Putative lipocal-1 1 lipocalin (V5HSY3) in Ixodes ricinus

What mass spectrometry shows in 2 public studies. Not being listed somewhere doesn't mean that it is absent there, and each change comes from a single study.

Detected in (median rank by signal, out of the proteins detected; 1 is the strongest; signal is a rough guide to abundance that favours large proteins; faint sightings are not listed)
  eggs | rank 120 of 210 (1 study)
  midgut | rank 380 of 800 (1 study)

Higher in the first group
  egg clutches of Ixodes ricinus females | arginine kinase RNAi knockdown vs GFP control RNAi | 5.4x (n=3)